Streptomyces coelicolor SCO1801 (Two component response regulator)

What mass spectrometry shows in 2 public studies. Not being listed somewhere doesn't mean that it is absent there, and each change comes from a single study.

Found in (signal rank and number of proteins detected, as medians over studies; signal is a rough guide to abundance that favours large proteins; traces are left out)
• cultured cells | #1400 of 2000 (1 study)

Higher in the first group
• Streptomyces coelicolor colonies grown on SFM agar; strain 2H1A vs wild type: 2.8x (n=3)
• Streptomyces coelicolor colonies grown on SFM agar; strain 2H1I vs wild type: 1.7x (n=3)
• Streptomyces coelicolor colonies grown on SFM agar; strain 8H1B vs wild type: 2.2x (n=3)
• Streptomyces coelicolor colonies grown on SFM agar; strain 9H1A vs wild type: 1.9x (n=3)
• Streptomyces coelicolor colonies grown on SFM agar; strain 9H1B vs wild type: 2.3x (n=3)